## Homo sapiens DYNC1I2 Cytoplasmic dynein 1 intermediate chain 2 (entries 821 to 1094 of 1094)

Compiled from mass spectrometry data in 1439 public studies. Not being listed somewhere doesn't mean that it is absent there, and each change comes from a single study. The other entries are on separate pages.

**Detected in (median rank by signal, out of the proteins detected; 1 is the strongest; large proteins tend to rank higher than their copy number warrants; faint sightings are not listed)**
- monocytes (Homo sapiens with Zika virus)  no. 1700 of 2800 (1 study)
- Hep3B2.1-7 cells  no. 2600 of 6600 (1 study)
- urine  no. 1500 of 2300 (1 study)
- occipital cortex  no. 2000 of 3800 (1 study)
- PEO1 cells  no. 2600 of 6300 (1 study)
- pancreatic cancer cell lines  no. 1900 of 3500 (1 study)
- skin tumor  no. 2700 of 6500 (1 study)
- MUTZ-3 cells  no. 2200 of 4200 (1 study)
- platelets  no. 2000 of 3600 (2 studies)
- DU145 cells  no. 2700 of 6200 (2 studies, 2400 to 2900)
- nasal mucosa  no. 2100 of 4000 (1 study)
- occipital artery  no. 2200 of 4200 (1 study)
- cardiac microtissue  no. 2000 of 3300 (1 study)
- intracellular in epithelial cells (Pseudomonas aeruginosa with Homo sapiens)  no. 2500 of 4200 (1 study)
- diffuse intrinsic pontine glioma cells  no. 2400 of 3800 (1 study)
- anterior lens capsule  no. 2900 of 5500 (1 study)
- SeAx cells  no. 2300 of 3500 (1 study)
- N/TERT-1 keratinocytes  no. 3400 of 6900 (1 study)
- VL-17A cells  no. 3500 of 6100 (1 study)
- OV231 cells  no. 3900 of 7200 (1 study)
- fibroblasts (Homo sapiens with Human betaherpesvirus 5)  no. 3900 of 6900 (1 study)

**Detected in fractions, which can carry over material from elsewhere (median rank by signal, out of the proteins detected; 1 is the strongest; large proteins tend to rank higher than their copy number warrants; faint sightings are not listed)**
- AGS cells, extracellular vesicles (Homo sapiens with Helicobacter pylori)  no. 35 of 1600 (1 study)
- endothelial cell-pericyte junctions, cell-cell junctions  no. 71 of 630 (1 study)
- MDA-MB-231 cells, nucleus  no. 200 of 4600 (1 study)
- BEAS-2B cells, nucleus  no. 210 of 3600 (1 study)
- stomach, ultrafiltrate fraction (<10 kDa)  no. 98 of 410 (1 study)
- spinal cord, synaptoneurosomes  no. 440 of 5500 (1 study)
- KE-37 cells, centrosomes  no. 340 of 3000 (1 study)
- MDA-MB-231 cells, cytosol  no. 420 of 4200 (1 study)
- BEAS-2B cells, cytoplasm  no. 430 of 3800 (1 study)
- AC16 cells, extracellular vesicles  no. 320 of 2000 (1 study)
- HL-60 cells, nucleus  no. 310 of 1900 (1 study)
- breast adipose tissue, extracellular vesicles  no. 340 of 2300 (1 study)
- cancer-associated myofibroblasts, culture medium  no. 240 of 1000 (1 study)
- cerebral cortex, microvessels  no. 590 of 6100 (1 study)
- Huh7 cells, cytoplasm  no. 580 of 5700 (1 study)
- seminal plasma, extracellular vesicles  no. 360 of 2200 (1 study)
- iPSC-derived cardiac fibroblast matrix, decellularized extracellular matrix  no. 590 of 5700 (1 study)
- HBEC34-KT cells, culture medium  no. 290 of 1400 (1 study)
- MDA-MB-231 cells, sheddome supernatant  no. 360 of 2100 (1 study)
- breast fibroblasts, extracellular vesicles  no. 340 of 1900 (1 study)
- NGP cells, plasma membrane  no. 590 of 5500 (1 study)
- iPSC-derived astrocytes, culture medium  no. 460 of 3100 (1 study)
- iPSC-derived astrocytes, extracellular vesicles  no. 540 of 3600 (1 study)
- iPSC-derived cortical neurons, insoluble fraction  no. 510 of 3200 (1 study)
- Expi293F cells, extracellular vesicles  no. 500 of 2900 (1 study)
- neuroblastoma xenograft, plasma membrane  no. 610 of 4300 (1 study)
- MDA-MB-231 cells, membranes  no. 620 of 4300 (1 study)
- iPSC-derived astrocytes, extracellular vesicles (Homo sapiens with JC polyomavirus)  no. 560 of 3600 (1 study)
- fibroblasts, cytosol  no. 730 of 6100 (1 study)
- trophectoderm stem cells, nanovesicles  no. 430 of 2100 (1 study)
- fibroblasts, cytosol (Homo sapiens with Murine respirovirus)  no. 740 of 5900 (1 study)
- NBL-S cells, plasma membrane  no. 680 of 4800 (1 study)
- HEK293F cells, cytosol  no. 520 of 2900 (1 study)
- fetal cortex cerebroids, cellular CHAPS-soluble fraction  no. 510 of 2700 (1 study)
- HS-5 cells, culture medium  no. 420 of 1900 (1 study)
- IMR-5 cells, plasma membrane  no. 660 of 4500 (1 study)
- rhabdomyosarcoma cells, membranes  no. 670 of 4500 (1 study)
- MDA-MB-231 cells, culture medium  no. 510 of 2500 (2 studies, 230 to 790)
- myotubes, culture medium  no. 510 of 2500 (1 study)
- HAP1 cells, nucleus  no. 520 of 2400 (1 study)
- NB-EBC1 cells, plasma membrane  no. 760 of 5000 (1 study)
- lung cancer cell lines, culture medium  no. 700 of 4100 (1 study)
- trophectoderm stem cells, extracellular vesicles  no. 520 of 2300 (1 study)
- A549 cells, culture medium  no. 590 of 2900 (2 studies, 370 to 820)
- fibroblasts, mitochondria-enriched membranes  no. 610 of 3100 (1 study)
- IMR-90 cells, insoluble fraction  no. 950 of 7300 (1 study)
- naive pluripotent stem cells, chromatin  no. 840 of 5600 (1 study)
- HUVEC, extracellular matrix deposit  no. 460 of 1700 (1 study)
- cancer-associated fibroblasts, culture medium  no. 720 of 4100 (1 study)
- virions (Human betaherpesvirus 5 with Homo sapiens)  no. 540 of 2300 (2 studies, 470 to 610)
- vascular smooth muscle cells, extracellular vesicles  no. 710 of 3900 (1 study)
- SUIT-2 cells, culture medium  no. 500 of 1900 (1 study)
- PANC-1 cells, culture medium  no. 620 of 2800 (1 study)
- HEK293F cells, cytoplasm  no. 900 of 5700 (1 study)
- U2OS cells, mitochondrial membranes  no. 720 of 3600 (1 study)
- HUVEC, culture medium  no. 680 of 3100 (1 study)
- glioblastoma cells, culture medium  no. 590 of 2400 (1 study)
- HCT116 cells, cytoplasm  no. 630 of 2700 (1 study)
- Jurkat cells, extracellular vesicles  no. 780 of 4100 (2 studies, 590 to 980)
- HEK293 cells, culture medium  no. 620 of 2500 (1 study)
- MDS-L cells, nucleus  no. 600 of 2400 (1 study)
- fetal cortex cerebroids, soluble ECM fraction  no. 680 of 2800 (1 study)
- NLF cells, plasma membrane  no. 850 of 4300 (1 study)
- HEK293 cells, mitochondria  no. 1100 of 6900 (3 studies, 980 to 2100)
- MCF7 cells, extracellular vesicles  no. 680 of 2600 (1 study)
- foreskin fibroblasts, cytoplasm  no. 1000 of 5900 (1 study)
- iPSC-derived motor neurons, synaptosomes  no. 760 of 3300 (1 study)
- colorectal cancer cell lines, culture medium  no. 850 of 4100 (1 study)
- BxPC-3 cells, culture medium  no. 680 of 2600 (1 study)
- pancreatic stellate cells, culture medium  no. 620 of 2100 (1 study)
- IMR-90 cells, soluble fraction  no. 1100 of 7100 (1 study)
- ASC52telo cells, extracellular vesicles  no. 860 of 3700 (1 study)
- H1299 cells, nuclear inclusions  no. 810 of 3300 (1 study)
- SH-SY5Y cells, plasma membrane  no. 960 of 4600 (1 study)
- pancreatic cancer cell lines, culture medium  no. 930 of 4100 (1 study)
- fibroblasts, organelles (Homo sapiens with Murine respirovirus)  no. 1200 of 6700 (1 study)
- SW480 cells, culture medium  no. 1100 of 5100 (1 study)
- fibroblasts, organelles  no. 1200 of 6700 (1 study)
- MIA PaCa-2 cells, culture medium  no. 780 of 2600 (1 study)
- myoblasts, membranes  no. 840 of 3000 (1 study)
- K562 cells, NP-40-soluble fraction  no. 1200 of 5400 (1 study)
- cerebral cortex, synaptoneurosomes  no. 1200 of 5400 (1 study)
- retina, lysis buffer extract  no. 1100 of 4400 (1 study)
- hippocampus, lysis buffer extract  no. 1100 of 4300 (1 study)
- pancreatic ductal adenocarcinoma cells, secretome  no. 920 of 3100 (1 study)
- A549 cells, late endosomes (Homo sapiens with Influenza A virus)  no. 1400 of 7200 (1 study)
- HEK293 cells, nucleoplasm  no. 1100 of 4000 (1 study)
- A549 cells, early endosomes (Homo sapiens with Influenza A virus)  no. 1500 of 7400 (1 study)
- HEK293 cells, soluble fraction  no. 1100 of 4300 (1 study)
- glioblastoma cells, mitochondria-associated membranes  no. 1500 of 7500 (1 study)
- kidney organoids, cellular fraction  no. 1100 of 4100 (1 study)
- brain white matter, myelin  no. 1200 of 4600 (1 study)
- LNCaP cells, extracellular vesicles  no. 1100 of 3800 (1 study)
- LS1034 cells, culture medium  no. 1300 of 5700 (1 study)
- hippocampus, RIPA buffer extract  no. 1200 of 4200 (1 study)
- HEK293T cells, microsomes  no. 1700 of 6400 (1 study)
- fibroblasts, nucleus  no. 2000 of 6600 (1 study)

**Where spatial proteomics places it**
- cytoplasm  MRC-5 cells, fibroblasts
- cytosol, including cytoskeleton  HCC827 cells, NCI-H322 cells

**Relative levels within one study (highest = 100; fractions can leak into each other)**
- cortical neurons 100, neural progenitor cells 66, induced pluripotent stem cells 39
- foreskin fibroblasts 100, embryoid bodies 46, induced pluripotent stem cells 42
- RKO cells 100, induced pluripotent stem cells 52, HT-29 cells 41
- U-937 cells 100, KG-1 cells 97, Mono-Mac-6 cells 93, KG-1a cells 91, down to SKM-1 cells 40
- SK-MEL-3 cells 100, G-361 cells 95, RPMI-7951 cells 88, SH-4 cells 82, down to A375 cells 38
- COR-L24 cells 100, TT cells 66, SU.86.86 cells 39, KYSE-270 cells 31
- foreskin fibroblasts 100, embryonic stem cells 49, 2102Ep cells 37
- HUVEC 100, iPSC-derived endothelial cells 82, induced pluripotent stem cells 30
- adipocytes 100, white adipose tissue 74, stromal vascular fraction 49
- RPE1 cells 100, U2OS cells 57, HEK293T cells 56, HCT116 cells 34
- SNU-387 cells 100, Huh7 cells 63, PLC/PRF/5 cells 62, SNU-182 cells 60, down to HuH-6 cells 31
- NCI-H2030 cells 100, SK-MEL-147 cells 74, LPS141 cells 70, BLM cells 66, down to Jurkat cells 33
- HPAC cells 100, SW1990 cells 56, PANC-1 cells 44, MIA PaCa-2 cells 43, down to Panc 10.05 cells 34
- SNU-387 cells 100, PH5CH-LTm cells 85, PH5CM-LTb1 cells 80, Huh7 cells 64, down to Huh-6 cells 31
- SK-OV-3 cells 100, KURAMOCHI cells 84, ES-2 cells 75, IGROV1 cells 69, down to CaOV3 cells 35
- fractions of neural stem cells: cytosol 100, whole 91, nucleus 34
- fractions of HEK293T cells: microsomes 100, whole 82, SEC61b-positive ER membrane vesicles 53
- fractions of MDA-MB-231 cells: small extracellular vesicles 100, large extracellular vesicles 78, blebbisomes 59, motile vesicles 49

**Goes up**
- human Calu-3 cells | SARS-CoV-2 infection (24 h) vs mock | 1.6x (n=3)
- human cerebral organoids derived from stem cells | day 43 vs day 0 of differentiation | 1.4x (n=4)
- human cerebral organoids derived from stem cells | day 70 vs day 0 of differentiation | 1.4x (n=4)
- human cerebral organoids derived from stem cells | day 120 vs day 0 of differentiation | 1.6x (n=4)
- 10-week cortical organoids differentiated from human induced pluripotent stem cells vs human induced pluripotent stem cells (UCLiOO017-A-1 line) | cortical organoids (IDMA medium) vs undifferentiated iPSCs | 2.3x (n=3)
- human neural stem cells differentiated in culture for 14 days vs human neural stem cells in culture | 14 days of differentiation (PBS) vs undifferentiated | 1.7x (n=3)
- patient-derived GNS166 glioma stem cells cultured as adherent neural stem cell cultures | 5 µM FRB44 vs untreated | 1.7x (n=4)
- human HCC827 lung adenocarcinoma cells | gefitinib-resistant HCC827/GR vs parental HCC827 | 2.7x (n=3)
- human HEK293T cells | chronic heat stress 39 °C for 4 days vs 37 °C, Hsp90α knockout | 1.6x (n=3)
- human HL-60 cells | ATRA (10 µM, 72 h) vs no ATRA, wild type | 1.9x (n=2)
- human hiPSC-derived Ngn2-induced neurons vs human hiPSCs | Ngn2-induced neurons (18 days) vs hiPSCs | 2.2x (n=2)
- H9 human embryonic stem cells differentiating into induced neurons by NGN2 induction | day 6 vs day 0 of neuronal differentiation | 1.4x (n=2)
- H9 human embryonic stem cells differentiating into induced neurons by NGN2 induction | day 8 vs day 0 of neuronal differentiation | 2x (n=2)
- H9 human embryonic stem cells differentiating into induced neurons by NGN2 induction | day 10 vs day 0 of neuronal differentiation | 2.3x (n=2)
- H9 human embryonic stem cells differentiating into induced neurons by NGN2 induction | day 12 vs day 0 of neuronal differentiation | 2.7x (n=2)
- human iPSC-derived NGN2-induced glial-free excitatory neurons (igNeurons) differentiated from iPSCs | 9 days of differentiation vs undifferentiated iPSCs | 3.8x (n=3)
- human iPSC-derived NGN2-induced glial-free excitatory neurons (igNeurons) differentiated from iPSCs | day 40 neurons vs undifferentiated iPSCs | 3x (n=3)
- human iPSC-derived cells carrying doxycycline-inducible NGN2, cultured feeder-free | day 7 of neuronal induction vs undifferentiated iPSCs | 3x (n=3)
- human iPSC-derived cells carrying doxycycline-inducible NGN2, cultured feeder-free | day 14 of neuronal induction vs undifferentiated iPSCs | 2.2x (n=3)
- human iPSC-derived cardiomyocytes | day 60 vs day 5 of maturation, wild type | 1.9x (n=3)
- human iPSC-derived cardiomyocytes | day 60 vs day 5 of maturation, cTnC D65A mutant | 1.9x (n=3)
- human iPSC-derived endothelial cells vs human induced pluripotent stem cells | iPSC-derived endothelial cells (day 21) vs undifferentiated iPSCs | 2.2x (n=3)
- human KOLF2.1J iPSCs differentiated into neurons in culture | day 7 of neuronal differentiation vs undifferentiated iPSCs | 2.1x (n=5)
- human KOLF2.1J iPSCs differentiated into neurons in culture | day 10 of neuronal differentiation vs undifferentiated iPSCs | 2x (n=5)
- human KOLF2.1J iPSCs differentiated into neurons in culture | day 14 of neuronal differentiation vs undifferentiated iPSCs | 1.6x (n=5)
- human NGN3-inducible iPSC-derived neurons (NGN3m line) differentiated in culture | day 3 vs day 0 of doxycycline-induced NGN3 differentiation | 1.7x (n=3)
- human NGN3-inducible iPSC-derived neurons (NGN3m line) differentiated in culture | day 5 vs day 0 of doxycycline-induced NGN3 differentiation | 2.9x (n=3)
- human NGN3-inducible iPSC-derived neurons (NGN3m line) differentiated in culture | day 5 vs day 3 of doxycycline-induced NGN3 differentiation | 1.7x (n=3)
- human jejunal enteroids derived from adult stem cells | apical-out suspension culture vs Matrigel culture, both in differentiation medium for 6 days | 1.6x (n=4)
- immortalized human KM155C25 skeletal muscle satellite cells | differentiation day 4 (96 h) vs proliferating myoblasts (day -1) | 1.3x (n=3)
- RIPA-soluble protein fraction of human liver tissue | severe alcohol-related hepatitis vs healthy liver | 1.5x (n=11)
- RIPA-soluble protein fraction of human liver tissue | alcohol-related cirrhosis vs healthy liver | 1.7x (n=11)
- human LUHMES cells differentiated towards neurons in culture | day 15 of differentiation vs day 0, wild type | 3.4x (n=3)
- human MCF10A cells | TGF-β1 (10 days) vs untreated | 1.3x (n=2)
- serum-free culture medium of human MDA-MB-231 breast cancer cells | palbociclib (7 days) vs DMSO | 1.4x (n=3)
- human MDA-MB-231 triple-negative breast cancer cells | radioresistant vs parental (radiosensitive) | 1.6x (n=3)
- human MM.1S multiple myeloma cells | E14 (1 µM, 18 h) vs DMSO | 1.7x (n=4)
- conditioned medium of immortalized Duchenne muscular dystrophy human myotubes | TGFb1 (20 ng/ml, 5 h) vs untreated, both with control siRNA | 2.2x (n=3)
- conditioned medium of immortalized Duchenne muscular dystrophy human myotubes | TGFb1 (20 ng/ml, 5 h) vs untreated, both with SETDB1 knockdown | 1.8x (n=3)
- neural progenitor cells differentiated from human induced pluripotent stem cells vs human induced pluripotent stem cells | neural progenitor cells vs pluripotent stem cells | 1.7x (n=6)
- iPSC-derived neural stem cells from human donors | 3D neurosphere culture vs 2D monolayer culture | 1.4x (n=5)
- 3D neural stem cell spheroids derived from human SBAD2 iPSCs by neural induction vs human SBAD2 induced pluripotent stem cells | day 21 neural stem cells vs day 0 iPSCs | 1.5x (n=5)
- human ReNcell neural stem cells differentiated into neurons | day 8 vs day 0 of neuronal induction, 2D culture | 1.5x (n=2)
- human ReNcell neural stem cells differentiated into neurons | day 18 vs day 0 of neuronal induction, 2D culture | 1.6x (n=2)
- human RPE1 cells arrested in G1 with palbociclib | palbociclib alone (enlarged) vs palbociclib plus Torin1 for 6 days | 1.4x (n=3)
- human RPE1 cells arrested in G1 with palbociclib | enlarged cells vs contact-inhibited cells, both in palbociclib for 6 days | 1.5x (n=3)
- human SW1222 colorectal cancer cells | hypoxia vs normoxia, both at pH 7.4 | 1.6x (n=3)
- chromatin fraction of human U2OS ARH3 knockout cells | olaparib vs DMSO, both ARH3 knockout with 90 min H2O2 | 1.6x (n=4)

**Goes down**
- primary human brain astrocytes cultured from healthy cortical tissue | HIV-1 and SARS-CoV-2 co-infection vs mock | 1.5x (n=3)
- sorted CD14++CD16- classical blood monocytes of adults | ARDS vs healthy control | 1.8x (n=4)
- human bone marrow-derived mesenchymal stromal cells expanded in culture | adipogenic differentiation (14 days) vs undifferentiated | 2.3x (n=5)
- extracellular vesicles isolated from the interstitium of human colon tissue | colon tumour vs non-tumour mucosa | 2.2x (n=10)
- laser-microdissected epithelial cells from human fallopian tube lesions and high-grade serous carcinoma | invasive carcinoma vs FOXJ1-negative epithelium | 1.5x (n=6)
- human HMC3 microglial cells | narciclasine (24 h) vs DMSO | 1.8x (n=3)
- human induced pluripotent stem cells 201B7 vs human dermal fibroblasts HDF1388 in culture | iPSC 201B7 vs parental dermal fibroblasts | 1.9x (n=3)
- infrarenal abdominal aorta tissue from human adults | aneurysm tissue without thrombus vs control aorta | 1.5x (n=5)
- decellularized extracellular matrix deposited by iPSC-derived cardiac fibroblasts | pro-fibrotic conditions (no bFGF, higher seeding density) vs control (bFGF) | 1.7x (n=3)
- human Ff-I01 iPSCs differentiated into hepatocyte-like cells in 2D culture | day 7 of differentiation vs day 0 iPSCs | 2.7x (n=3)
- human Ff-I01 iPSCs differentiated into hepatocyte-like cells in 2D culture | day 9 of differentiation vs day 0 iPSCs | 1.7x (n=3)
- human Ff-I01 iPSCs differentiated into hepatocyte-like cells in 2D culture | day 11 of differentiation vs day 0 iPSCs | 1.5x (n=3)
- human Ff-I01 iPSCs differentiated into hepatocyte-like cells in 2D culture | day 13 of differentiation vs day 0 iPSCs | 1.6x (n=3); this study has 2 more such comparisons
- human K029A melanoma cells | chronic BRAF-inhibitor resistant vs parental, both DMSO-treated | 2.5x (n=3)
- lysosomes isolated by Lyso-IP from human K562 CRISPRi cells (total lysosomal extract) | MYLIP knockdown vs non-targeting control | 1.3x (n=3)
- airway cells laser-microdissected from human lung tissue sections | fibrotic uninvolved airways vs non-fibrotic control airways | 2.1x (n=6)
- airway cells laser-microdissected from human lung tissue sections | fibrotic honeycomb airways vs non-fibrotic control airways | 2.1x (n=6)
- human PaTu-8902 pancreatic cancer cells | 500 nM brequinar (7 days) vs DMSO | 1.4x (n=3)
- human PSN1 pancreatic cancer cells | JNJ-64619178 plus indisulam (96 h) vs DMSO | 1.5x (n=8)
- formalin-fixed paraffin-embedded testis biopsies from men with azoospermia | Sertoli cell only syndrome vs obstructive azoospermia with normal spermatogenesis | 2.6x (n=9)
- chromatin fraction of human U2OS cells | H2O2 (60 min) vs untreated | 1.5x (n=4)

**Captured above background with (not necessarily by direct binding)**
- tagged-bait pull-downs from human Flp-In T-REx 293 cells | ADAR1 p150 EAA mutant bait vs GFP control bait, no interferon | 2.6x (n=3)
- anti-FLAG pull-downs from human HaCaT keratinocytes expressing FLAG-tagged dengue virus envelope protein | E273T envelope pull-down vs control pull-down | quantified only in HaCaT E273T (n=3)
- anti-Strep pull-downs from human HEK293 Flp-In T-REx cells inducibly expressing SH-tagged bait | SH-SZT2 pull-down (starved) vs SH-GFP pull-down | 11x (n=6)
- anti-FLAG pull-downs from human HEK293 cells stably expressing FLAG-HA-tagged proteins | KAT6A WH1 KQ-AA mutant pull-down vs GFP alone | quantified only in KAT6A WH1 mutant (n=3)
- APEX2 proximity-labelling streptavidin pull-downs from human HEK293 Flp-In T-REx cells | APEX2-ULK1 vs APEX2 alone, both with non-targeting siRNA | 3.5x (n=3)
- APEX2 proximity-labelling streptavidin pull-downs from human HEK293 Flp-In T-REx cells | APEX2-ULK1 vs APEX2 alone, both with FIP200 siRNA | 2.3x (n=3)
- streptavidin pull-downs from human hTERT RPE-1 cells after biotin labelling | OPTN-BirA* pull-down vs BirA* alone | 2.1x (n=2)
- streptavidin pull-downs from human NB4 promyelocytic leukemia cells differentiated with ATRA for 7 days | BirA-KINDLIN3 vs wild type, both with biotin | quantified only in BirA-KINDLIN3 + biotin (n=3)
- streptavidin pull-downs from human NB4 promyelocytic leukemia cells differentiated with ATRA for 7 days | BirA-KINDLIN3 vs wild type, both without added biotin | 2.2x (n=3)
- GFP-Trap pull-downs from human RPE1 WDR34 knockout cells stably expressing GFP-tagged proteins | GFP-WDR34 wild type pull-down vs GFP alone | 2.1x (n=2)
- APEX2 proximity-labelling streptavidin pull-downs from human U2OS Flp-In T-REx cells expressing mitochondria-anchored FRB-FIS1 | APEX2-ULK1 wild type vs APEX2 alone, both tethered to mitochondria | 3.5x (n=3)

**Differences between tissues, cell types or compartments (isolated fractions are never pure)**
- Homo sapiens | embryonal carcinoma cells vs foreskin fibroblasts | 2.4x lower (n=3)
- Homo sapiens | primary adipocytes vs stromal vascular fraction | 2x higher (n=7)
- guanidine-HCl extracts of thoracic aortic aneurysm tissue from patients | anion exchange early peak vs protein extract | 3.1x higher (n=3)
- extracellular vesicles isolated by density gradient from postmortem brain tissue of individuals with Alzheimer's disease | density fraction 8 vs fraction 1 | 3.5x lower (n=5)
- Homo sapiens CD4+ T cells | nucleus vs cytosol, resting cells | 3.8x lower (n=3)
- Homo sapiens CD4+ T cells | membrane/organelle fraction vs cytosol, resting cells | 3.4x lower (n=3)
- FACS-sorted cells from human cerebral organoids carrying a DCX-YFP reporter | DCX-YFP high vs DCX-YFP negative cells, time point 1 | 2.9x higher (n=3)
- FACS-sorted cells from human cerebral organoids carrying a DCX-YFP reporter | DCX-YFP positive vs negative cells, time point 2 | 3.2x higher (n=3)
- Homo sapiens cultured cells | nucleus vs cytoplasm in mock-infected cells | 12x lower (n=4)
- conditioned medium of human DiFi colorectal cancer cells | supermeres vs extracellular vesicle pellet, 2D culture | quantified only in EV pellet 2D (n=3)
- conditioned medium of human DiFi colorectal cancer cells | exomeres vs extracellular vesicle pellet, 3D culture | 6.1x lower (n=3)
- conditioned medium of human DiFi colorectal cancer cells | supermeres vs extracellular vesicle pellet, 3D culture | quantified only in EV pellet 3D (n=3)
- Homo sapiens | embryonic stem cells vs foreskin fibroblasts | 1.8x lower (n=3)
- Homo sapiens | fibroblasts vs iPSCs | 2.4x higher (n=3)
- Homo sapiens | foreskin fibroblasts vs H9 embryonic stem cells | 1.4x higher (n=3)
- Homo sapiens | foreskin fibroblasts vs HS980 embryonic stem cells | 1.7x higher (n=3)
- Homo sapiens foreskin fibroblasts | nuclear vs cytoplasmic fraction, mock-infected | 4x lower (n=3)
- Homo sapiens HEK293F cells | nuclear fraction vs cytoplasmic fraction | 2.6x lower (n=4)
- Homo sapiens | hepatic stellate cells vs hepatocytes | 3.1x higher (n=3)
- Homo sapiens | HUVECs vs iPSCs | 3x higher (n=3)
- extracellular vesicles from conditioned medium of human Jurkat cells | 100,000 g pellet vs 10,000 g pellet | 1.6x lower (n=3)
- Homo sapiens | KURAMOCHI vs OVSAHO cells | 1.8x higher (n=6)
- Homo sapiens | KURAMOCHI vs CAOV3 cells | 2.2x higher (n=6)
- Homo sapiens | liver sinusoidal endothelial cells vs hepatocytes | 2.9x higher (n=3)
- extracellular vesicles from human MDA-MB-231 breast cancer cells | MoVes vs small EVs | 1.9x lower (n=3)
- Homo sapiens | monocytes vs CD8+ T cells | 1.5x higher (n=4)
- human neural stem cells | nucleus vs whole cell input | 2.6x lower (n=4)
- human neural stem cells | nucleus vs cytosol | 2.9x lower (n=4)
- Homo sapiens | hSYN1::dTomato+ neurons vs SOX2::EGFP+ progenitors at day 40 | 1.8x higher (n=3)
- Homo sapiens | PC3 vs 22RV1 cells, both vehicle controls in full medium | 2.2x higher (n=2)
- Homo sapiens | RKO cells vs iPSCs | 1.9x higher (n=3)
- Homo sapiens trophectoderm stem cells | extracellular vesicles vs whole cell lysate | 1.5x higher (n=6)
- laser-microdissected formalin-fixed post-mortem human brain tissue | white matter vs cortex in control brain | 2.7x higher (n=3)

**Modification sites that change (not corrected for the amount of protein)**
- K255 ubiquitylation (GlyGly on lysine) (Q13409): left atrial appendage tissue of patients undergoing cardiac valve surgery | atrial fibrillation vs sinus rhythm | 1.8x lower (n=3)
- S101 phosphorylation (Q13409): human cardiac myocytes (HCM) in culture | 10% serum (10 min) vs untreated | 1.8x higher (n=4)
- S101 phosphorylation (Q13409): human HaCaT cells | 10% serum (10 min) vs untreated | 23x higher (n=4)
- S101 phosphorylation (Q13409): human foreskin fibroblast HFF-1 cells | monkeypox virus infection (24 h) vs mock | quantified only in MPXV 24 h (n=5)
- S101 phosphorylation (Q13409): human PANC-1 pancreatic carcinoma cells | vvDD-IL2 vaccinia virus infection vs mock | 1.6x higher (n=4)
- S101 phosphorylation (Q13409): human RPE-1 retinal pigment epithelial cells | kinase-dead DYRK1A(K188R)-SFB vs wild-type DYRK1A-SFB overexpression | 1.4x lower (n=4)
- S104 phosphorylation (Q13409): human foreskin fibroblast HFF-1 cells | monkeypox virus infection (12 h) vs mock | 2.1x higher (n=5)
- S104 phosphorylation (Q13409): human foreskin fibroblast HFF-1 cells | monkeypox virus infection (24 h) vs mock | 5.2x higher (n=5)
- S104 phosphorylation (Q13409): human MIA PaCa-2 pancreatic cancer cells | MRTX1257 (24 h) vs DMSO | 1.4x higher (n=4)
- S104 phosphorylation (Q13409): human PANC-1 pancreatic carcinoma cells | vvDD-IL2 vaccinia virus infection vs mock | 1.8x higher (n=4)
- S104 phosphorylation (Q13409): differentiated human SGBS adipocytes at day 12 | 2 µM rosiglitazone vs solvent control | 3.7x higher (n=4)
- S238 phosphorylation (Q13409): human retinal pigment epithelial cells | okadaic acid vs untreated | 2.3x higher (n=3)
- S51 phosphorylation (Q13409): human 59M ovarian cancer cells | CT45 siRNA vs control siRNA, untreated | 1.6x lower (n=4)
- S92 phosphorylation (Q13409): human foreskin fibroblast HFF-1 cells | monkeypox virus infection (12 h) vs mock | 1.5x higher (n=5)
- S92 phosphorylation (Q13409): human foreskin fibroblast HFF-1 cells | monkeypox virus infection (24 h) vs mock | 2.5x higher (n=5)
- S92 phosphorylation (Q13409): human SW837 colorectal cancer cells | MRTX1257 (24 h) vs DMSO | 1.6x lower (n=4)
- S97 phosphorylation (Q13409): human RPE1 epithelial cells | DYRK1B-SFB overexpression (doxycycline, 36 h) vs DYRK1B control line | 1.5x lower (n=2)
- T95 phosphorylation (Q13409): human retinal pigment epithelial cells | USP7 inhibitor (2 h) vs untreated | 1.5x higher (n=3)
- T95 phosphorylation (Q13409): human retinal pigment epithelial cells | USP7 inhibitor (4 h) vs untreated | 1.6x higher (n=2)
- T95 phosphorylation (Q13409): human retinal pigment epithelial cells | okadaic acid vs untreated | 2x higher (n=3)
- T95 phosphorylation (Q13409): differentiated human SGBS adipocytes at day 12 | 2 µM rosiglitazone vs solvent control | 1.8x higher (n=4)
- T95 phosphorylation (Q13409): human pluripotent stem cells differentiating into cerebral organoids | 8 days vs 0 min of differentiation | 1.7x higher (n=4)
- T95 phosphorylation (Q13409): human SW-480 colorectal adenocarcinoma cells | LB-100 (4 µM, 12 h) vs untreated | 4x higher (n=4)